# CG12982 (Uncharacterized protein), Drosophila melanogaster [B7Z095]

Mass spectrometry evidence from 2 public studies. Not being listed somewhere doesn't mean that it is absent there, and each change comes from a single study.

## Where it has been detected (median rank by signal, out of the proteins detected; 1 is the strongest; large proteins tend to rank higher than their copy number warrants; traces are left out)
• testis: #2900 of 5700 (1 study)

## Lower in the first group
• indirect flight muscles of adult Drosophila melanogaster | salm knockdown vs wild type | 3.4× (n=2)

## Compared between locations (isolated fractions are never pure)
• Drosophila melanogaster | jump muscle vs flight muscle | 18× lower (n=2)